Beta-enolase (Eno3), Rattus norvegicus [P15429]

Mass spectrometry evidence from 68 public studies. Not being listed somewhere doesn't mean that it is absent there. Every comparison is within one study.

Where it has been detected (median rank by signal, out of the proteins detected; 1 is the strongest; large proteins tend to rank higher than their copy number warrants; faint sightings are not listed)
  gastrocnemius muscle | #7 of 400 (1 study)
  skeletal muscle | #20 of 2600 (2 studies, 20 to 21)
  plantaris muscle | #14 of 1100 (1 study)
  muscle | #21 of 1400 (1 study)
  tibialis anterior muscle | #15 of 640 (1 study)
  right atrium | #50 of 5700 (1 study)
  left atrium | #50 of 5600 (1 study)
  left ventricle | #69 of 5400 (1 study)
  INS-1E cells | #100 of 10000 (1 study)
  kidney | #120 of 5100 (5 studies, 50 to 1100)
  right ventricle | #120 of 3200 (2 studies, 55 to 180)
  testis | #120 of 3000 (4 studies, 99 to 420)
  cochlea | #100 of 2000 (1 study)
  heart left ventricle | #160 of 3000 (6 studies, 38 to 180)
  brain | #190 of 3100 (6 studies, 77 to 2100)
  cerebrospinal fluid | #94 of 730 (2 studies, 62 to 130)
  heart ventricle | #180 of 2100 (1 study)
  heart | #180 of 2100 (14 studies, middle half 110 to 210)
  spinal cord | #480 of 6200 (3 studies, 360 to 900)
  spleen | #320 of 2600 (1 study)
  lung | #620 of 5100 (3 studies, 320 to 2400)
  skin | #280 of 780 (1 study)
  cardiomyocytes | #710 of 3500 (4 studies, 530 to 1600)
  NR8383 cells | #460 of 1300 (1 study)
  astrocytes | #1000 of 3700 (1 study)
  primitive heart tube | #1500 of 7100 (1 study)
  neurointermediate lobe of pituitary | #1500 of 7400 (2 studies, 1300 to 1800)
  bone marrow mesenchymal stromal cells | #1600 of 7300 (1 study)
  thymus | #1300 of 3800 (1 study)
  PC12 cells | #1300 of 2900 (2 studies, 1100 to 1500)
  urine | #1000 of 1900 (1 study)
  colon | #1300 of 1800 (1 study)
  hippocampus | #3300 of 8000 (3 studies, 2300 to 4100)
  Sertoli cells | #2600 of 4400 (1 study)
  spermatids | #2800 of 4200 (1 study)
  heart primordium | #3700 of 7200 (1 study)
  trigeminal ganglion | #3300 of 4800 (1 study)
  cultured neuronal cells | #4200 of 6300 (1 study)

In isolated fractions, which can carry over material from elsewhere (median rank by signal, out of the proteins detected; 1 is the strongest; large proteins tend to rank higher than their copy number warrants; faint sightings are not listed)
  INS-1E cells, cytoplasm | #50 of 6800 (1 study)
  heart, mitochondria | #100 of 790 (1 study)
  right ventricle, mitochondria | #300 of 2500 (1 study)
  liver, microsomes | #540 of 5400 (1 study)
  INS-1E cells, nucleus | #2500 of 9300 (1 study)

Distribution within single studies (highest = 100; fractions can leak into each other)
  skeletal muscle 100, kidney 11, brain 11, heart 10, down to lung 1
  skeletal muscle 100, kidney 12, testis 4, lung 2
  fractions of INS-1E cells: cytoplasm 100, whole 31, nucleus 1, membranes 1

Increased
  membrane-enriched fraction of rat L6 myoblast cell line differentiated into myotubes; 3 days of differentiation vs undifferentiated myoblasts: 2.6x (n=3)
  membrane-enriched fraction of rat L6 myoblast cell line differentiated into myotubes; 7-day myotubes vs undifferentiated myoblasts: 8x (n=3)

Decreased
  colon tissue of rats; TNBS-induced ulcerative colitis vs untreated control: 3.4x (n=3)
  colonic epithelial cells isolated from male Wistar Munich rats; bile acid diet (1% w/w, 10 days) vs control diet: 1.7x (n=5)
  heart tissue of rats; myocardial infarction vs sham operation, 15 days after operation: 2.1x (n=3)
  heart tissue of rats; 15 days vs day of myocardial infarction, untreated: 1.6x (n=3)
  neonatal rat ventricular myocytes in culture; Tbx18 transduction vs GFP transduction: 1.8x (n=5)
  rat PC12 cells (total cell lysate); ATG5 knockout vs wild type: 2.1x (n=3)

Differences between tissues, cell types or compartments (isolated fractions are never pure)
  Rattus norvegicus; brain vs liver: 2.1x higher (n=3)
  Rattus norvegicus; cardiac fibroblasts vs cardiomyocytes: quantified only in cardiomyocytes (n=3)
  femoral bone tissue of rats; defect callus with scaffold vs contralateral bone, diabetic rats, 21 days: 1.5x higher (n=4)
  Rattus norvegicus INS-1E cells; cytoplasm vs total lysate: 2.4x higher (n=3)
  Rattus norvegicus INS-1E cells; membrane fraction vs total lysate: 59x lower (n=3)
  Rattus norvegicus INS-1E cells; nucleus vs total lysate: 32x lower (n=3)
  Rattus norvegicus; kidney vs lung: 8.3x higher (n=8, technical repeats)
  Rattus norvegicus; kidney vs liver: 3.3x higher (n=3)
  Rattus norvegicus; liver vs brain: 5.4x lower (n=8, technical repeats)
  Rattus norvegicus; lung vs kidney: 7.5x lower (n=4)
  Rattus norvegicus; skeletal muscle vs liver, both fresh frozen: 31x higher (n=4)
  heart tissue of rats; right atrium vs right ventricle: 1.5x lower (n=3)
  Rattus norvegicus; skeletal muscle vs heart: 12x higher (n=8, technical repeats)
  Rattus norvegicus; leg muscle vs kidney: 8.9x higher (n=4)
  Rattus norvegicus; testis vs kidney: 3x lower (n=4)